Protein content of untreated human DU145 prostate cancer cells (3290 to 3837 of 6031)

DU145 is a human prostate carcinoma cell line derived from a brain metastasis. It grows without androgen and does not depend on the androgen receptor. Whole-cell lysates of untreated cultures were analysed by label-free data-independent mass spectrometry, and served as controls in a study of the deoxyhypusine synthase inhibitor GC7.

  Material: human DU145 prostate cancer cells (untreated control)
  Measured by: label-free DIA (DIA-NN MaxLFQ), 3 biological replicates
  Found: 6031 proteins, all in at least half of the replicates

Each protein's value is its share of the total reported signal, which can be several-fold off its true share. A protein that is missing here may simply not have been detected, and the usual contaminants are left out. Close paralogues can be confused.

rank	symbol	accession	share (ppm)	seen_in
3290	CLMN	Q96JQ2	32	3/3
3291	HARS2	P49590	32	3/3
3292	APOO	Q9BUR5	32	3/3
3293	UHRF2	Q96PU4	32	3/3
3294	SEC23B	Q15437	32	3/3
3295	GUK1	Q16774	32	3/3
3296	NPC1L1	Q9UHC9	32	3/3
3297	GNAQ	P50148	32	3/3
3298	STK10	O94804	32	3/3
3299	GPAT3	Q53EU6	32	3/3
3300	NDUFA2	O43678	32	3/3
3301	NOL10	Q9BSC4	31	3/3
3302	CPT2	P23786	31	3/3
3303	BUD13	Q9BRD0	31	3/3
3304	YIF1A	O95070	31	3/3
3305	DYM	Q7RTS9	31	3/3
3306	MST1R	Q04912	31	3/3
3307	ELP6	Q0PNE2	31	3/3
3308	DNAJC17	Q9NVM6	31	3/3
3309	HSDL1	Q3SXM5	31	3/3
3310	ANAPC2	Q9UJX6	31	3/3
3311	CTDP1	Q9Y5B0	31	3/3
3312	TLE1/TLE3	Q04724	31	3/3
3313	FCHO2	Q0JRZ9	31	3/3
3314	PDCL	Q13371	31	3/3
3315	NDC1	Q9BTX1	31	3/3
3316	DDI2	Q5TDH0	31	3/3
3317	CCDC51	Q96ER9	31	3/3
3318	ERCC2	P18074	31	3/3
3319	THBS1	P07996	31	3/3
3320	VPS53	Q5VIR6	31	3/3
3321	SEC24D	O94855	31	3/3
3322	MGME1	Q9BQP7	31	3/3
3323	MAP2K4	P45985	31	3/3
3324	SYVN1	Q86TM6	31	3/3
3325	ECSIT	Q9BQ95	31	3/3
3326	TRIR	Q9BQ61	31	3/3
3327	RABL3	Q5HYI8	31	3/3
3328	ANKHD1	Q8IWZ3	31	3/3
3329	NACC1	Q96RE7	31	3/3
3330	FADS1	O60427	31	3/3
3331	GLUL	P15104	31	3/3
3332	TTC39C	Q8N584	31	3/3
3333	SLC25A19	Q9HC21	31	3/3
3334	STAT6	P42226	31	3/3
3335	TMUB1	Q9BVT8	31	3/3
3336	ESF1	Q9H501	31	3/3
3337	UTP6	Q9NYH9	31	3/3
3338	ISY1	Q9ULR0	31	3/3
3339	ATG2A	Q2TAZ0	31	3/3
3340	FAM169A	Q9Y6X4	31	3/3
3341	KIF16B	Q96L93	31	3/3
3342	SMN1	Q16637	31	3/3
3343	SENP3	Q9H4L4	31	3/3
3344	TRAPPC5	Q8IUR0	31	3/3
3345	MED20	Q9H944	31	3/3
3346	TP53RK	Q96S44	31	3/3
3347	TP53	P04637	31	3/3
3348	HAUS6	Q7Z4H7	31	3/3
3349	EDC3	Q96F86	31	3/3
3350	MPHOSPH10	O00566	31	3/3
3351	HOOK2	Q96ED9	30	3/3
3352	MIX23	Q4VC31	30	3/3
3353	NDUFS6	O75380	30	3/3
3354	TIMM22	Q9Y584	30	3/3
3355	GPKOW	Q92917	30	3/3
3356	EPCAM	P16422	30	3/3
3357	MAVS	Q7Z434	30	3/3
3358	DAXX	Q9UER7	30	3/3
3359	COA3	Q9Y2R0	30	2/3
3360	HEATR6	Q6AI08	30	3/3
3361	STX4	Q12846	30	3/3
3362	GAN	Q9H2C0	30	3/3
3363	SYAP1	Q96A49	30	3/3
3364	STAT2	P52630	30	3/3
3365	GTPBP10	A4D1E9	30	3/3
3366	RNASEH2A	O75792	30	3/3
3367	RPS6KA1	Q15418	30	3/3
3368	CCDC86	Q9H6F5	30	3/3
3369	AFG2B	Q9BVQ7	30	3/3
3370	SGTB	Q96EQ0	30	3/3
3371	GOPC	Q9HD26	30	3/3
3372	PRKRA	O75569	30	3/3
3373	CHID1	Q9BWS9	30	3/3
3374	ARFGAP2	Q8N6H7	30	3/3
3375	OTUD4	Q01804	30	3/3
3376	PDS5B	Q9NTI5	30	3/3
3377	ACOT8	O14734	30	3/3
3378	KCTD9	Q7L273	30	3/3
3379	VAMP7	P51809	30	3/3
3380	NIFK	Q9BYG3	30	3/3
3381	MB21D2	Q8IYB1	30	3/3
3382	NFS1	Q9Y697	30	3/3
3383	MRPL23	Q16540	30	3/3
3384	RBPMS	Q93062	30	3/3
3385	ATP6V0A2	Q9Y487	30	3/3
3386	PPM1F	P49593	30	3/3
3387	LAMC1	P11047	30	3/3
3388	ARL6IP1	Q15041	30	3/3
3389	NGLY1	Q96IV0	30	3/3
3390	AIDA	Q96BJ3	30	3/3
3391	UQCC2	Q9BRT2	30	3/3
3392	DCK	P27707	30	3/3
3393	TTC5	Q8N0Z6	30	3/3
3394	CADM1	Q9BY67	30	3/3
3395	USP19	O94966	30	3/3
3396	HIF1AN	Q9NWT6	30	3/3
3397	COA7	Q96BR5	30	3/3
3398	NCAPG2	Q86XI2	30	3/3
3399	NFYC	Q13952	30	3/3
3400	GTF3C2	Q8WUA4	30	3/3
3401	GSDME	O60443	30	3/3
3402	OTUD7B	Q6GQQ9	30	3/3
3403	PNMA2	Q9UL42	30	3/3
3404	NF1	P21359	30	3/3
3405	MRPS15	P82914	30	3/3
3406	CHD8	Q9HCK8	30	3/3
3407	MSMO1	Q15800	29	3/3
3408	TSPY2/TSPY3/TSPY4/…	A6NKD2	29	3/3
3409	DHRS4	Q9BTZ2	29	3/3
3410	SIRT1	Q96EB6	29	3/3
3411	SDF2	Q99470	29	3/3
3412	SGSH	P51688	29	3/3
3413	INTS9	Q9NV88	29	3/3
3414	GTPBP1	O00178	29	3/3
3415	BUD23	O43709	29	3/3
3416	EXOC8	Q8IYI6	29	3/3
3417	TRIP6	Q15654	29	3/3
3418	NDUFAF4	Q9P032	29	3/3
3419	PDHX	O00330	29	3/3
3420	PURB	Q96QR8	29	3/3
3421	TNFAIP2	Q03169	29	3/3
3422	RRP7A	Q9Y3A4	29	3/3
3423	MTRR	Q9UBK8	29	3/3
3424	ARFGEF1	Q9Y6D6	29	3/3
3425	TANGO6	Q9C0B7	29	3/3
3426	PEA15	Q15121	29	3/3
3427	EIF4E2	O60573	29	3/3
3428	MMTAG2	Q9BU76	29	3/3
3429	ZNF185	O15231	29	3/3
3430	ITPRID2	P28290	29	3/3
3431	ITPR2/ITPR3/ITPR1	Q14571	29	3/3
3432	ABCB7	O75027	29	3/3
3433	PSIP1	O75475	29	3/3
3434	GGCX	P38435	29	3/3
3435	DENND10P1/DENND10	Q6NSW5	29	3/3
3436	DNLZ	Q5SXM8	29	3/3
3437	RHOF	Q9HBH0	29	3/3
3438	RNASEH2C	Q8TDP1	29	3/3
3439	UEVLD	Q8IX04	29	3/3
3440	MRPL55	Q7Z7F7	29	3/3
3441	DOCK10	Q96BY6	29	3/3
3442	FADD	Q13158	29	3/3
3443	AKT1S1	Q96B36	29	3/3
3444	UBL4A	P11441	29	3/3
3445	DCTD	P32321	29	3/3
3446	TTI1	O43156	29	3/3
3447	GGPS1	O95749	29	3/3
3448	NT5C3A	Q9H0P0	29	3/3
3449	GMPR2	Q9P2T1	29	3/3
3450	TRIM65	Q6PJ69	29	3/3
3451	PAAF1	Q9BRP4	29	3/3
3452	GPD1L	Q8N335	29	3/3
3453	PITPNA	Q00169	29	3/3
3454	C1D	Q13901	29	3/3
3455	PKN1	Q16512	29	3/3
3456	MRPS12	O15235	29	3/3
3457	XIAP	P98170	29	3/3
3458	CASP4	P49662	29	3/3
3459	NPR2	P20594	29	2/3
3460	ZC3H18	Q86VM9	29	3/3
3461	RRAS2	P62070	29	3/3
3462	MELTF	P08582	29	3/3
3463	ITGB4	P16144	29	3/3
3464	CPM	P14384	29	3/3
3465	TMED8	Q6PL24	29	3/3
3466	SMARCA1	P28370	29	3/3
3467	CWC27	Q6UX04	29	3/3
3468	ARFIP1	P53367	29	3/3
3469	ZMIZ2/ZMIZ1	Q8NF64	29	3/3
3470	PRCC	Q92733	29	3/3
3471	ARHGAP18	Q8N392	29	3/3
3472	XRCC4	Q13426	29	3/3
3473	MRPL32	Q9BYC8	29	3/3
3474	HIP1R	O75146	29	3/3
3475	PHYHD1	Q5SRE7	29	3/3
3476	WTAP	Q15007	29	3/3
3477	LRRFIP2	Q9Y608	29	3/3
3478	GOLPH3L	Q9H4A5	28	3/3
3479	DNAJB14	Q8TBM8	28	3/3
3480	THUMPD3	Q9BV44	28	3/3
3481	MRPL2	Q5T653	28	3/3
3482	DERL2	Q9GZP9	28	3/3
3483	BCAT2	O15382	28	3/3
3484	POGZ	Q7Z3K3	28	3/3
3485	ACSL1	P33121	28	3/3
3486	GOLGA2	Q08379	28	3/3
3487	NADK2	Q4G0N4	28	3/3
3488	ATP13A1	Q9HD20	28	3/3
3489	LANCL2	Q9NS86	28	3/3
3490	ZFYVE16	Q7Z3T8	28	3/3
3491	LZIC	Q8WZA0	28	3/3
3492	SLC7A6	Q92536	28	3/3
3493	BAK1	Q16611	28	3/3
3494	COG6	Q9Y2V7	28	3/3
3495	MED23	Q9ULK4	28	3/3
3496	PI4KA	P42356	28	3/3
3497	DOLPP1	Q86YN1	28	3/3
3498	ZNF622	Q969S3	28	3/3
3499	PRPF38B	Q5VTL8	28	3/3
3500	LARP7	Q4G0J3	28	3/3
3501	BCAR3	O75815	28	3/3
3502	STK17A	Q9UEE5	28	3/3
3503	CIP2A	Q8TCG1	28	3/3
3504	CYB5A	P00167	28	3/3
3505	TBC1D10A	Q9BXI6	28	3/3
3506	YES1	P07947	28	3/3
3507	TANC1	Q9C0D5	28	3/3
3508	ENO3	P13929	28	3/3
3509	SAC3D1	A6NKF1	28	3/3
3510	BCL9L	Q86UU0	28	3/3
3511	PTGFRN	Q9P2B2	28	3/3
3512	DOCK9	Q9BZ29	28	3/3
3513	CAMK1	Q14012	28	3/3
3514	USP28	Q96RU2	28	3/3
3515	USE1	Q9NZ43	28	3/3
3516	DNAJC19	Q96DA6	28	3/3
3517	ARMCX3	Q9UH62	28	3/3
3518	GATAD2A	Q86YP4	28	3/3
3519	WLS	Q5T9L3	28	3/3
3520	IMPA2	O14732	28	3/3
3521	WBP2	Q969T9	28	3/3
3522	MYH14	Q7Z406	28	3/3
3523	ERLEC1	Q96DZ1	28	3/3
3524	HS1BP3	Q53T59	28	3/3
3525	NGDN	Q8NEJ9	28	3/3
3526	RALGAPB	Q86X10	28	3/3
3527	URI1	O94763	28	3/3
3528	WASH6P	Q9NQA3	28	3/3
3529	ZNHIT2	Q9UHR6	28	3/3
3530	PTAR1	Q7Z6K3	28	3/3
3531	CHEK1	O14757	28	3/3
3532	RAB29	O14966	28	3/3
3533	MTMR12	Q9C0I1	28	3/3
3534	DIAPH2	O60879	28	3/3
3535	COG4	Q9H9E3	28	3/3
3536	CCZ1B/CCZ1	P86790	28	3/3
3537	Q6ZSR9	Q6ZSR9	28	3/3
3538	SPECC1L	Q69YQ0	27	3/3
3539	MVK	Q03426	27	3/3
3540	PIP4K2A	P48426	27	3/3
3541	RIPOR1	Q6ZS17	27	3/3
3542	VPS33A	Q96AX1	27	3/3
3543	PDCD4	Q53EL6	27	3/3
3544	PARN	O95453	27	3/3
3545	CREB1	P16220	27	3/3
3546	MRPS31	Q92665	27	3/3
3547	CHST14	Q8NCH0	27	3/3
3548	LCMT1	Q9UIC8	27	3/3
3549	NUBPL	Q8TB37	27	3/3
3550	PRODH	O43272	27	3/3
3551	DOCK1	Q14185	27	3/3
3552	NKX2-1	P43699	27	3/3
3553	TMBIM6	P55061	27	3/3
3554	KIF13B	Q9NQT8	27	3/3
3555	NIPBL	Q6KC79	27	3/3
3556	CAPN7	Q9Y6W3	27	3/3
3557	ACTN2	P35609	27	3/3
3558	SHKBP1	Q8TBC3	27	3/3
3559	LTV1	Q96GA3	27	3/3
3560	ELMO1/ELMO2	Q92556	27	3/3
3561	STAMBPL1	Q96FJ0	27	3/3
3562	WASH3P/WASH2P	C4AMC7	27	3/3
3563	ATP2B4	P23634	27	3/3
3564	SLC25A32	Q9H2D1	27	3/3
3565	UBQLN4	Q9NRR5	27	3/3
3566	SAR1B	Q9Y6B6	27	3/3
3567	RALGAPA1	Q6GYQ0	27	3/3
3568	ADO	Q96SZ5	27	3/3
3569	CDK4	P11802	27	3/3
3570	NDUFB1	O75438	27	3/3
3571	TRIM59	Q8IWR1	27	3/3
3572	RDH13	Q8NBN7	27	3/3
3573	PLCG1	P19174	27	3/3
3574	POLE	Q07864	27	3/3
3575	NRP1	O14786	27	3/3
3576	RIMOC1	A6NDU8	27	3/3
3577	PXMP2	Q9NR77	27	3/3
3578	ARMC6	Q6NXE6	27	3/3
3579	KRI1	Q8N9T8	27	3/3
3580	EMC6	Q9BV81	27	3/3
3581	STAG1	Q8WVM7	27	3/3
3582	YJU2	Q9BW85	27	3/3
3583	RIOX2	Q8IUF8	27	3/3
3584	ELP5	Q8TE02	27	3/3
3585	PDZD8	Q8NEN9	27	3/3
3586	PLEKHF2	Q9H8W4	27	3/3
3587	VPS28	Q9UK41	27	3/3
3588	RPS6KB1	P23443	27	3/3
3589	FECH	P22830	27	3/3
3590	GNPDA2	Q8TDQ7	27	3/3
3591	NT5C	Q8TCD5	27	3/3
3592	ASB6	Q9NWX5	27	3/3
3593	ITGB5	P18084	27	3/3
3594	SYNGR1	O43759	26	3/3
3595	COG5	Q9UP83	26	3/3
3596	REPS1	Q96D71	26	3/3
3597	IFI35	P80217	26	3/3
3598	CLDN3	O15551	26	3/3
3599	EXD2	Q9NVH0	26	3/3
3600	BCKDK	O14874	26	3/3
3601	MGMT	P16455	26	3/3
3602	SRSF2	Q01130	26	3/3
3603	ZFAND6	Q6FIF0	26	3/3
3604	TACC1	O75410	26	3/3
3605	PHLDB2	Q86SQ0	26	3/3
3606	LYRM7	Q5U5X0	26	3/3
3607	SCAF8	Q9UPN6	26	3/3
3608	PIGO	Q8TEQ8	26	3/3
3609	RETSAT	Q6NUM9	26	3/3
3610	MPRIP	Q6WCQ1	26	3/3
3611	DEGS1	O15121	26	3/3
3612	TMED1	Q13445	26	3/3
3613	PDIA5	Q14554	26	3/3
3614	NAGA	P17050	26	3/3
3615	RPAP1	Q9BWH6	26	3/3
3616	RAF1	P04049	26	3/3
3617	GOLGA3	Q08378	26	3/3
3618	NOP53	Q9NZM5	26	3/3
3619	FNBP4	Q8N3X1	26	3/3
3620	NCKIPSD	Q9NZQ3	26	3/3
3621	GATB	O75879	26	3/3
3622	ZC3H7B	Q9UGR2	26	3/3
3623	MRPL3	P09001	26	3/3
3624	MAPKAPK2	P49137	26	3/3
3625	POFUT2	Q9Y2G5	26	3/3
3626	SRGAP1	Q7Z6B7	26	3/3
3627	TOLLIP	Q9H0E2	26	3/3
3628	NT5DC3	Q86UY8	26	3/3
3629	GINS1	Q14691	26	3/3
3630	COX15	Q7KZN9	26	3/3
3631	EOGT	Q5NDL2	26	3/3
3632	SLC35F2	Q8IXU6	26	3/3
3633	MLLT1	Q03111	26	3/3
3634	PPOX	P50336	26	3/3
3635	SLC33A1	O00400	26	3/3
3636	ATXN3	P54252	26	3/3
3637	CHPT1	Q8WUD6	26	3/3
3638	GPATCH11	Q8N954	26	3/3
3639	NMRAL1	Q9HBL8	26	3/3
3640	DYRK1A	Q13627	26	3/3
3641	HECTD3	Q5T447	26	3/3
3642	SURF2	Q15527	26	3/3
3643	DDX41	Q9UJV9	26	3/3
3644	MED17	Q9NVC6	26	3/3
3645	MAP1B	P46821	26	3/3
3646	TRIM21	P19474	26	3/3
3647	SMURF2	Q9HAU4	26	3/3
3648	MEN1	O00255	26	3/3
3649	ACAP2	Q15057	26	3/3
3650	STK39	Q9UEW8	26	3/3
3651	DDX51	Q8N8A6	26	3/3
3652	LRRC57	Q8N9N7	26	3/3
3653	NME3	Q13232	26	3/3
3654	DDX43	Q9NXZ2	26	3/3
3655	AUP1	Q9Y679	26	3/3
3656	COMMD3	Q9UBI1	26	3/3
3657	HSD17B7	P56937	26	3/3
3658	MOCS2	O96007	26	3/3
3659	LYRM4	Q9HD34	26	3/3
3660	YTHDF2	Q9Y5A9	26	3/3
3661	STK38	Q15208	26	3/3
3662	MLKL	Q8NB16	26	3/3
3663	INTS1	Q8N201	26	3/3
3664	PPIL2	Q13356	26	3/3
3665	SUN2	Q9UH99	26	3/3
3666	TUBB2B	Q9BVA1	26	3/3
3667	SNX4	O95219	25	3/3
3668	C17orf75	Q9HAS0	25	3/3
3669	MAEA	Q7L5Y9	25	3/3
3670	CISD1	Q9NZ45	25	3/3
3671	WDR73	Q6P4I2	25	3/3
3672	WDR76	Q9H967	25	3/3
3673	WNK1	Q9H4A3	25	3/3
3674	VPS13A	Q96RL7	25	3/3
3675	BOLA1	Q9Y3E2	25	3/3
3676	CCDC9	Q9Y3X0	25	3/3
3677	AKAP10	O43572	25	3/3
3678	RPP14	O95059	25	3/3
3679	MTHFS	P49914	25	3/3
3680	POLE2	P56282	25	3/3
3681	ATE1	O95260	25	3/3
3682	UNG	P13051	25	3/3
3683	RBM24/RBM38	Q9BX46	25	3/3
3684	TK2	O00142	25	3/3
3685	MIS12	Q9H081	25	3/3
3686	RPTOR	Q8N122	25	3/3
3687	SMARCAD1	Q9H4L7	25	3/3
3688	DPP7	Q9UHL4	25	3/3
3689	BRD8	Q9H0E9	25	3/3
3690	FKBP11	Q9NYL4	25	3/3
3691	APLP2	Q06481	25	3/3
3692	DIS3L2	Q8IYB7	25	3/3
3693	THAP11	Q96EK4	25	3/3
3694	PACSIN3	Q9UKS6	25	3/3
3695	ARRB1	P49407	25	3/3
3696	DDB2	Q92466	25	3/3
3697	LIG1	P18858	25	3/3
3698	PPIE	Q9UNP9	25	3/3
3699	DDX28	Q9NUL7	25	3/3
3700	TAPT1	Q6NXT6	25	3/3
3701	MRGBP	Q9NV56	25	3/3
3702	MEST	Q5EB52	25	3/3
3703	PTMS	P20962	25	3/3
3704	NHERF2	Q15599	25	3/3
3705	MED1	Q15648	25	3/3
3706	TERF2IP	Q9NYB0	25	3/3
3707	ACBD5	Q5T8D3	25	3/3
3708	CAMSAP2	Q08AD1	25	3/3
3709	OSBPL11	Q9BXB4	25	3/3
3710	DBI	P07108	25	3/3
3711	TERF2	Q15554	25	3/3
3712	FAR1	Q8WVX9	25	3/3
3713	UNC119B	A6NIH7	25	3/3
3714	STRN4	Q9NRL3	25	3/3
3715	FBXO30	Q8TB52	25	3/3
3716	KDELR2	P33947	25	3/3
3717	BCR	P11274	25	3/3
3718	CNOT10	Q9H9A5	25	3/3
3719	CRNKL1	Q9BZJ0	25	3/3
3720	NFIC	P08651	25	3/3
3721	CNNM4	Q6P4Q7	25	3/3
3722	OCLN	Q16625	25	3/3
3723	VEZT	Q9HBM0	25	3/3
3724	CD276	Q5ZPR3	24	3/3
3725	EPN2	O95208	24	3/3
3726	HINT3	Q9NQE9	24	3/3
3727	WDR44	Q5JSH3	24	3/3
3728	POLR1E	Q9GZS1	24	3/3
3729	TMEM65	Q6PI78	24	3/3
3730	PXN	P49023	24	3/3
3731	GLT8D1	Q68CQ7	24	3/3
3732	RABEP1	Q15276	24	3/3
3733	MNAT1	P51948	24	3/3
3734	HAUS5	O94927	24	3/3
3735	UBXN6	Q9BZV1	24	3/3
3736	PREPL	Q4J6C6	24	3/3
3737	SMG5	Q9UPR3	24	3/3
3738	GCFC2	P16383	24	3/3
3739	NKRF	O15226	24	3/3
3740	TACC2	O95359	24	3/3
3741	VPS37B	Q9H9H4	24	3/3
3742	MRPL50	Q8N5N7	24	3/3
3743	HMGCL	P35914	24	3/3
3744	HAUS8	Q9BT25	24	3/3
3745	MRPL47	Q9HD33	24	3/3
3746	GSKIP	Q9P0R6	24	3/3
3747	DYNLL1	P63167	24	3/3
3748	NEDD1	Q8NHV4	24	3/3
3749	TRRAP	Q9Y4A5	24	3/3
3750	TBC1D10B	Q4KMP7	24	3/3
3751	EHHADH	Q08426	24	3/3
3752	HELZ2	Q9BYK8	24	3/3
3753	TGOLN2	O43493	24	3/3
3754	XPO6	Q96QU8	24	3/3
3755	IQGAP2	Q13576	24	3/3
3756	FAM83D	Q9H4H8	24	3/3
3757	GALT	P07902	24	3/3
3758	CHM	P24386	24	3/3
3759	DDAH1	O94760	24	3/3
3760	CPNE8	Q86YQ8	24	3/3
3761	NT5C3B	Q969T7	24	3/3
3762	SLC30A9	Q6PML9	24	3/3
3763	WRAP53	Q9BUR4	24	3/3
3764	TOM1L1	O75674	24	3/3
3765	MRPS26	Q9BYN8	24	3/3
3766	REEP6	Q96HR9	24	3/3
3767	RBBP9	O75884	24	3/3
3768	INTS4	Q96HW7	24	3/3
3769	KIRREL1	Q96J84	24	3/3
3770	IRF2BP2	Q7Z5L9	24	3/3
3771	KIF1B	O60333	24	3/3
3772	MED16	Q9Y2X0	24	3/3
3773	FOXRED1	Q96CU9	24	3/3
3774	DHX8	Q14562	24	3/3
3775	RASA2	Q15283	24	3/3
3776	CUSTOS	Q96C57	24	3/3
3777	RLIG1	Q8N999	24	3/3
3778	DNAJC21	Q5F1R6	24	3/3
3779	USP16	Q9Y5T5	24	3/3
3780	CCNB2	O95067	24	3/3
3781	CASP7	P55210	24	3/3
3782	MOV10	Q9HCE1	24	3/3
3783	TMEM259	Q4ZIN3	24	3/3
3784	ABHD12	Q8N2K0	24	3/3
3785	SPDL1	Q96EA4	24	3/3
3786	LRRC41	Q15345	24	3/3
3787	LAMTOR1	Q6IAA8	24	3/3
3788	HS2ST1	Q7LGA3	24	3/3
3789	UFSP2	Q9NUQ7	24	3/3
3790	POLR1F	Q3B726	24	3/3
3791	WDR46	O15213	24	3/3
3792	PRIM2	P49643	24	3/3
3793	TRIM26	Q12899	23	3/3
3794	RAB9A	P51151	23	3/3
3795	IGF1R	P08069	23	3/3
3796	COMMD10	Q9Y6G5	23	3/3
3797	CEP131	Q9UPN4	23	3/3
3798	TASOR	Q9UK61	23	3/3
3799	INTS2	Q9H0H0	23	3/3
3800	VPS8	Q8N3P4	23	3/3
3801	STAT5B	P51692	23	3/3
3802	TAB1	Q15750	23	3/3
3803	ERGIC3	Q9Y282	23	3/3
3804	SCEL	O95171	23	3/3
3805	SFT2D2	O95562	23	3/3
3806	KTI12	Q96EK9	23	3/3
3807	PEX19	P40855	23	3/3
3808	KIF20A	O95235	23	3/3
3809	CTPS2	Q9NRF8	23	3/3
3810	USP11	P51784	23	3/3
3811	EXOC1	Q9NV70	23	3/3
3812	MEPCE	Q7L2J0	23	3/3
3813	GAK	O14976	23	3/3
3814	SLC30A1	Q9Y6M5	23	3/3
3815	SLC12A6	Q9UHW9	23	3/3
3816	ERCC3	P19447	23	3/3
3817	SAMD4A	Q9UPU9	23	3/3
3818	GINS3	Q9BRX5	23	3/3
3819	RASAL2	Q9UJF2	23	3/3
3820	ANKRD28	O15084	23	3/3
3821	URGCP	Q8TCY9	23	3/3
3822	STX6	O43752	23	3/3
3823	GLE1	Q53GS7	23	3/3
3824	SRGAP2	O75044	23	3/3
3825	GNPAT	O15228	23	3/3
3826	RBM33	Q96EV2	23	3/3
3827	BNIP1	Q12981	23	3/3
3828	VIRMA	Q69YN4	23	3/3
3829	PTCD1	O75127	23	3/3
3830	ATR	Q13535	23	3/3
3831	SRPK2	P78362	23	3/3
3832	PDXP	Q96GD0	23	3/3
3833	SMAP2	Q8WU79	23	3/3
3834	OSBPL10	Q9BXB5	23	3/3
3835	ATP2C1	P98194	23	3/3
3836	VPS26C	O14972	23	3/3
3837	RNF114	Q9Y508	23	3/3